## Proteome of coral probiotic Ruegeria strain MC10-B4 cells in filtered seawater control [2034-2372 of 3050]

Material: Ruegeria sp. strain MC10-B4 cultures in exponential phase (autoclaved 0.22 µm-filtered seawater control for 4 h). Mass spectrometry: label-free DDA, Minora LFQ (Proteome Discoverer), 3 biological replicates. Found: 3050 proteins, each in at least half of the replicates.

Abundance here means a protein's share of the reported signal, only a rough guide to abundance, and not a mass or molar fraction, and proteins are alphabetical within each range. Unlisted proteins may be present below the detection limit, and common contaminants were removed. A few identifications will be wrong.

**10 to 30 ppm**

| gene or accession | description |
| --- | --- |
| A5_00025 | hypothetical protein |
| A5_00151 | Dihydroxy-acid dehydratase |
| A5_00188 | Arsenite oxidase subunit AioA |
| A5_00289 | Nitrite reductase |
| A5_00377 | hypothetical protein |
| A5_00387 | hypothetical protein |
| A5_00489 | cytosol aminopeptidase |
| A5_00509 | hypothetical protein |
| A5_00632 | hypothetical protein |
| A5_00717 | hypothetical protein |
| A5_00760 | Ribonuclease R |
| A5_00827 | Free methionine-R-sulfoxide reductase |
| A5_00844 | NAD(P)H-dependent FMN reductase |
| A5_00919 | 50S ribosomal protein L3 |
| A5_00959 | Putative amino-acid ABC transporter-binding protein YhdW |
| A5_01017 | Adaptive-response sensory-kinase SasA |
| A5_01021 | hypothetical protein |
| A5_01096 | Inner membrane protein YibH |
| A5_01167 | hypothetical protein |
| A5_01217 | tRNA (guanine-N(1)-)-methyltransferase |
| A5_01572 | D-glycerate 2-kinase |
| A5_01624 | HTH-type transcriptional regulator BetI |
| A5_01641 | Co-chaperone protein DjlA |
| A5_01644 | Guanosine-5'-triphosphate,3'-diphosphate pyrophosphatase |
| A5_01674 | Imidazole glycerol phosphate synthase subunit HisH |
| A5_01687 | Ribosomal RNA small subunit methyltransferase H |
| A5_01704 | UDP-N-acetylenolpyruvoylglucosamine reductase |
| A5_01739 | Acetyl-coenzyme A synthetase |
| A5_01743 | hypothetical protein |
| A5_01787 | Uroporphyrinogen-III C-methyltransferase |
| A5_01789 | Precorrin-4 C(11)-methyltransferase |
| A5_01879 | hypothetical protein |
| A5_01880 | hypothetical protein |
| A5_01899 | Modulator of FtsH protease HflK |
| A5_01911 | Phosphoribosylamine--glycine ligase |
| A5_01995 | hypothetical protein |
| A5_02049 | Outer membrane transporter protein TsaT |
| A5_02087 | hypothetical protein |
| A5_02102 | Cysteine desulfurase |
| A5_02143 | hypothetical protein |
| A5_02167 | Carbon monoxide dehydrogenase small chain |
| A5_02208 | putative 3-hydroxyisobutyrate dehydrogenase |
| A5_02239 | Cytochrome c-type biogenesis protein CcmE |
| A5_02303 | 2,3-dehydroadipyl-CoA hydratase |
| A5_02309 | 30S ribosomal protein S9 |
| A5_02346 | Protein phosphotransferase ChpT |
| A5_02369 | Adaptive-response sensory-kinase SasA |
| A5_02372 | hypothetical protein |
| A5_02392 | Cysteine desulfurase |
| A5_02462 | Aspartate aminotransferase |
| A5_02501 | Pseudouridine kinase |
| A5_02553 | 3-oxoacyl-[acyl-carrier-protein] reductase FabG |
| A5_02563 | Vitamin B12 import ATP-binding protein BtuD |
| A5_02570 | ATP-dependent RNA helicase RhlE |
| A5_02585 | Chaperone SurA |
| A5_02681 | Aspartate aminotransferase |
| A5_02703 | Phosphoglycerate kinase |
| A5_03102 | Solute-binding protein |
| A5_03285 | HTH-type transcriptional regulator HdfR |
| A5_03434 | L-lactate dehydrogenase |
| A5_03484 | hypothetical protein |
| A5_03485 | putative ABC transporter ATP-binding protein YejF |
| A5_03499 | Fatty acid oxidation complex subunit alpha |
| A5_03534 | Dihydroanticapsin 7-dehydrogenase |
| A5_03608 | hypothetical protein |
| A5_03610 | Glutathione synthetase |
| A5_03669 | hypothetical protein |
| A5_03689 | Octaprenyl diphosphate synthase |
| A5_03695 | Transcription elongation factor GreA |
| A5_03709 | 3-methylmercaptopropionyl-CoA dehydrogenase |
| A5_03749 | Peptidoglycan-associated lipoprotein |
| A5_03763 | Uroporphyrinogen decarboxylase |
| A5_04012 | Phosphate-import ATP-binding protein PhnC |
| A5_04018 | Alpha-D-ribose 1-methylphosphonate 5-triphosphate synthase subunit PhnG |
| A5_04020 | Alpha-D-ribose 1-methylphosphonate 5-triphosphate synthase subunit PhnI |
| A5_04021 | Alpha-D-ribose 1-methylphosphonate 5-phosphate C-P lyase |
| A5_04077 | Oligopeptide transport system permease protein OppC |
| A5_04118 | UDP-N-acetylglucosamine 4-epimerase |
| A5_04139 | Serine/threonine-protein kinase PknD |
| A5_04254 | 5-keto-4-deoxy-D-glucarate aldolase |
| B4_00052 | hypothetical protein |
| B4_00102 | tRNA 5-methylaminomethyl-2-thiouridine biosynthesis bifunctional protein MnmC |
| B4_00137 | hypothetical protein |
| B4_00178 | hypothetical protein |
| B4_00215 | Fructose import binding protein FrcB |
| B4_00245 | Nitrate reductase molybdenum cofactor assembly chaperone NarJ |
| B4_00262 | hypothetical protein |
| B4_00357 | hypothetical protein |
| B4_00404 | hypothetical protein |
| B4_00426 | Nicotinate dehydrogenase large molybdopterin subunit |
| B4_00513 | hypothetical protein |
| B4_00544 | hypothetical protein |
| B4_00572 | Short-chain-enoyl-CoA hydratase |
| B4_00617 | hypothetical protein |
| B4_00650 | ATP synthase epsilon chain |
| B4_00663 | hypothetical protein |
| B4_00677 | hypothetical protein |
| B4_00753 | hypothetical protein |
| B4_00809 | Ribosomal RNA large subunit methyltransferase L |
| B4_00825 | hypothetical protein |
| B4_00829 | hypothetical protein |
| B4_00863 | hypothetical protein |
| B4_00868 | Catabolite control protein A |
| B4_00935 | dTDP-glucose 4,6-dehydratase |
| B4_00941 | hypothetical protein |
| B4_00981 | D-glycerate 2-kinase |
| B4_00987 | hypothetical protein |
| B4_00988 | hypothetical protein |
| B4_01062 | hypothetical protein |
| B4_01066 | Lipoprotein-releasing system ATP-binding protein LolD |
| B4_01142 | Periplasmic pH-dependent serine endoprotease DegQ |
| B4_01147 | hypothetical protein |
| B4_01150 | Inner membrane amino-acid ABC transporter permease protein YhdY |
| B4_01171 | hypothetical protein |
| B4_01202 | hypothetical protein |
| B4_01270 | Cobyric acid synthase |
| B4_01305 | hypothetical protein |
| B4_01339 | hypothetical protein |
| B4_01353 | hypothetical protein |
| B4_01401 | hypothetical protein |
| B4_01420 | 2-isopropylmalate synthase |
| B4_01443 | NAD(P)H-quinone oxidoreductase subunit 2, chloroplastic |
| B4_01464 | hypothetical protein |
| B4_01475 | 2-aminomuconate deaminase |
| B4_01484 | Acetolactate synthase isozyme 2 large subunit |
| B4_01517 | hypothetical protein |
| B4_01538 | HTH-type transcriptional repressor KstR2 |
| B4_01543 | hypothetical protein |
| B4_01546 | DNA primase |
| B4_01561 | Transcription antitermination protein NusB |
| B4_01585 | hypothetical protein |
| B4_01608 | Phosphoribosylamine--glycine ligase |
| B4_01635 | Dihydropteroate synthase |
| B4_01656 | Octanoyltransferase |
| B4_01683 | Glutathione-regulated potassium-efflux system protein KefC |
| B4_01685 | DNA-binding transcriptional activator DecR |
| B4_01711 | hypothetical protein |
| B4_01741 | Efflux pump membrane transporter BepG |
| B4_01745 | hypothetical protein |
| B4_01757 | Inorganic triphosphatase |
| B4_01762 | 4-methylaminobutanoate oxidase (formaldehyde-forming) |
| B4_01764 | Tyrosine recombinase XerD |
| B4_01766 | hypothetical protein |
| B4_01768 | Shikimate kinase |
| B4_01841 | putative aminotransferase |
| B4_01852 | C4-dicarboxylate transport transcriptional regulatory protein DctD |
| B4_01878 | hypothetical protein |
| B4_01895 | hypothetical protein |
| B4_01917 | Phosphoribosylformylglycinamidine synthase subunit PurS |
| B4_01918 | Phosphoribosylformylglycinamidine synthase subunit PurQ |
| B4_01961 | hypothetical protein |
| B4_01980 | Methylenetetrahydrofolate--tRNA-(uracil-5-)- methyltransferase TrmFO |
| B4_01990 | hypothetical protein |
| B4_02117 | hypothetical protein |
| B4_02153 | Xanthine phosphoribosyltransferase |
| B4_02185 | 3-methylmercaptopropionyl-CoA ligase |
| B4_02193 | 3-phenylpropionate-dihydrodiol/cinnamic acid-dihydrodiol dehydrogenase |
| B4_02202 | hypothetical protein |
| B4_02211 | hypothetical protein |
| B4_02262 | Vitamin B12 import ATP-binding protein BtuD |
| B4_02320 | Nucleoside triphosphate pyrophosphohydrolase |
| B4_02327 | Ferric uptake regulation protein |
| B4_02354 | hypothetical protein |
| B4_02376 | Segregation and condensation protein A |
| B4_02387 | 3-hydroxybenzoate 6-hydroxylase |
| B4_02388 | RNA polymerase-binding transcription factor DksA |
| B4_02401 | Bifunctional glutamine synthetase adenylyltransferase/adenylyl-removing enzyme |
| B4_02405 | Aspartate/glutamate leucyltransferase |
| B4_02439 | S-adenosylmethionine:tRNA ribosyltransferase-isomerase |
| B4_02532 | Cytochrome c biogenesis ATP-binding export protein CcmA |
| B4_02566 | Transcriptional regulatory protein tctD |
| B4_02580 | hypothetical protein |
| B4_02593 | hypothetical protein |
| B4_02632 | hypothetical protein |
| B4_02655 | hypothetical protein |
| B4_02656 | Esterase YbfF |
| B4_02663 | hypothetical protein |
| B4_02699 | hypothetical protein |
| B4_02772 | hypothetical protein |
| B4_02773 | hypothetical protein |
| B4_02776 | Bicarbonate transporter BicA |
| B4_02809 | hypothetical protein |
| B4_02831 | Tol-Pal system protein TolR |
| B4_02833 | Acyl-CoA thioesterase YbgC |
| B4_02836 | Holliday junction ATP-dependent DNA helicase RuvA |
| B4_02842 | Primosomal protein N' |
| B4_02862 | (S)-ureidoglycine aminohydrolase |
| B4_02867 | 5-hydroxyisourate hydrolase |
| B4_02893 | Integration host factor subunit beta |
| B4_02937 | hypothetical protein |
| B4_02942 | Formyl-CoA:oxalate CoA-transferase |
| B4_02945 | D-inositol-3-phosphate glycosyltransferase |
| B4_02948 | UDP-N-acetylglucosamine--N-acetylmuramyl- (pentapeptide) pyrophosphoryl-undecaprenol N-acetylglucosamine transferase |
| B4_02955 | Putative phosphonates utilization ATP-binding protein PhnK |
| B4_02988 | hypothetical protein |
| B4_02998 | DNA repair protein RecO |
| B4_03006 | Holo-[acyl-carrier-protein] synthase |
| B4_03019 | Ubiquinone biosynthesis O-methyltransferase, mitochondrial |
| B4_03038 | hypothetical protein |
| B4_03047 | Alpha-maltose-1-phosphate synthase |
| B4_03064 | L-aspartate/glutamate-specific racemase |
| B4_03076 | tRNA (guanine-N(1)-)-methyltransferase |
| B4_03086 | hypothetical protein |
| B4_03098 | Long-chain-fatty-acid--CoA ligase |
| B4_03189 | hypothetical protein |
| B4_03192 | hypothetical protein |
| B4_03217 | hypothetical protein |
| B4_03234 | hypothetical protein |
| B4_03235 | Glycine betaine transport ATP-binding protein OpuAA |
| B4_03241 | HTH-type transcriptional regulator YofA |
| B4_03243 | Xylose isomerase |
| B4_03247 | N-acetyl-D-glucosamine kinase |
| B4_03257 | (2R)-3-sulfolactate dehydrogenase (NADP(+)) |
| B4_03260 | hypothetical protein |
| B4_03295 | hypothetical protein |
| B4_03309 | Phosphonoacetate hydrolase |
| B4_03329 | hypothetical protein |
| B4_03369 | Gluconolactonase |
| B4_03373 | Solute-binding protein |
| B4_03388 | Carboxynorspermidine/carboxyspermidine decarboxylase |
| B4_03389 | Formimidoylglutamase |
| B4_03437 | Transcriptional repressor IclR |
| B4_03499 | hypothetical protein |
| B4_03518 | Capreomycidine synthase |
| B4_03567 | Peptidoglycan-associated lipoprotein |
| B4_03571 | Sugar fermentation stimulation protein A |
| B4_03654 | hypothetical protein |
| B4_03673 | hypothetical protein |
| B4_03725 | Molybdopterin synthase catalytic subunit |
| B4_03726 | Molybdopterin synthase sulfur carrier subunit |
| B4_03752 | hypothetical protein |
| B4_03763 | hypothetical protein |
| B4_03778 | hypothetical protein |
| B4_03812 | hypothetical protein |
| B4_03849 | 4-diphosphocytidyl-2-C-methyl-D-erythritol kinase |
| B4_03873 | Glutathione transport system permease protein GsiC |
| B4_03874 | Glutathione transport system permease protein GsiD |
| B4_03894 | hypothetical protein |
| B4_03911 | hypothetical protein |
| B4_03923 | ATP-dependent RecD-like DNA helicase |
| B4_03925 | hypothetical protein |
| B4_03933 | hypothetical protein |
| B4_03935 | 2-hydroxychromene-2-carboxylate isomerase |
| B4_03954 | hypothetical protein |
| B4_03962 | Peptidoglycan D,D-transpeptidase MrdA |
| B4_03970 | hypothetical protein |
| B4_03981 | putative ABC transporter ATP-binding protein |
| B4_04004 | hypothetical protein |
| B4_04032 | hypothetical protein |
| B4_04153 | hypothetical protein |
| B4_04200 | Serine/threonine-protein kinase toxin HipA |
| B4_04240 | 4-methylaminobutanoate oxidase (formaldehyde-forming) |
| B4_04257 | Transcriptional regulatory protein OmpR |
| B4_04323 | hypothetical protein |
| B4_04337 | Oligosaccharides import ATP-binding protein MsmX |
| B4_04351 | UDP-glucose 4-epimerase |
| B4_04353 | hypothetical protein |
| B4_04365 | Aminopyrimidine aminohydrolase |
| B4_04413 | Peptide methionine sulfoxide reductase MsrA 2 |
| B4_04422 | Heme chaperone HemW |
| B4_04428 | tRNA modification GTPase MnmE |
| B4_04433 | Dephospho-CoA kinase |
| B4_04434 | DNA polymerase III subunit epsilon |
| B4_04453 | hypothetical protein |
| B4_04461 | hypothetical protein |
| B4_04478 | hypothetical protein |
| B4_04546 | hypothetical protein |
| B4_04550 | hypothetical protein |
| B4_04558 | Fumarylpyruvate hydrolase |
| B4_04559 | hypothetical protein |
| B4_04578 | hypothetical protein |
| B4_04583 | hypothetical protein |
| B4_04587 | hypothetical protein |
| B4_04588 | Nitrite reductase |
| B4_04629 | hypothetical protein |
| B4_04631 | Dihydroxy-acid dehydratase |
| B4_04666 | hypothetical protein |
| B4_04698 | Lipopolysaccharide export system ATP-binding protein LptB |
| B4_04700 | Nitrogen regulatory protein |
| B4_04716 | hypothetical protein |
| B4_04720 | hypothetical protein |
| B4_04721 | Tryptophan 2,3-dioxygenase |
| B4_04729 | Formamidopyrimidine-DNA glycosylase |
| B4_04735 | DNA replication and repair protein RecF |
| B4_04744 | Phenylalanine-4-hydroxylase |
| B4_04760 | Protein-methionine-sulfoxide reductase catalytic subunit MsrP |
| B4_04762 | Creatinase |
| B4_04791 | hypothetical protein |
| B4_04807 | hypothetical protein |
| B4_04817 | 3-methyl-2-oxobutanoate hydroxymethyltransferase |
| B4_04827 | UvrABC system protein B |
| B4_04843 | Glutathione S-transferase GST-6.0 |
| B4_04844 | hypothetical protein |
| B4_04858 | Inositol 2-dehydrogenase/D-chiro-inositol 3-dehydrogenase |
| B4_04864 | hypothetical protein |
| B4_04875 | hypothetical protein |
| B4_04933 | Short-chain-enoyl-CoA hydratase |
| B4_04957 | hypothetical protein |
| B4_05129 | hypothetical protein |
| B4_05180 | hypothetical protein |
| B4_05202 | hypothetical protein |
| B4_05365 | Serine/threonine-protein kinase toxin HipA |
| B4_05580 | hypothetical protein |
| B4_05581 | hypothetical protein |
| BG7_00243 | HTH-type transcriptional regulator HdfR |
| BG7_00306 | hypothetical protein |
| BG7_00520 | Signal recognition particle receptor FtsY |
| BG7_00528 | Glutathione amide reductase |
| BG7_00611 | D-xylose-binding periplasmic protein |
| BG7_00820 | UDP-N-acetylmuramate--L-alanine ligase |
| BG7_00876 | Lipoprotein-releasing system transmembrane protein LolE |
| BG7_00936 | hypothetical protein |
| BG7_01216 | (S)-ureidoglycine aminohydrolase |
| BG7_01340 | Adaptive-response sensory-kinase SasA |
| BG7_01692 | Octaprenyl diphosphate synthase |
| BG7_01805 | Periplasmic oligopeptide-binding protein |
| BG7_01878 | Protein-methionine-sulfoxide reductase catalytic subunit MsrP |
| BG7_02009 | DNA gyrase subunit B |
| BG7_02048 | hypothetical protein |
| BG7_02108 | 3-mercaptopyruvate sulfurtransferase |
| BG7_02193 | Transcription termination factor Rho |
| BG7_02264 | Arginine biosynthesis bifunctional protein ArgJ |
| BG7_02268 | Sulfate/thiosulfate import ATP-binding protein CysA |
| BG7_02412 | hypothetical protein |
| BG7_02679 | Arylsulfatase |
| BG7_02686 | Elongation factor G |
| BG7_02717 | Protein translocase subunit SecY |
| BG7_02879 | Leucine-responsive regulatory protein |
| BG7_03020 | Fructose import binding protein FrcB |
| BG7_03285 | hypothetical protein |
| BG7_03328 | Outer membrane protein assembly factor BamB |
| BG7_03334 | hypothetical protein |
| BG7_03619 | Cysteine desulfuration protein SufE |
| BG7_03706 | hypothetical protein |
| BG7_04150 | Histidine ammonia-lyase |
| BG7_04162 | putative soluble pyridine nucleotide transhydrogenase |
| BG7_04286 | hypothetical protein |
| BG7_04467 | hypothetical protein |
| ENSBTAP00000022763 | ALB:p, Bos taurus albumin |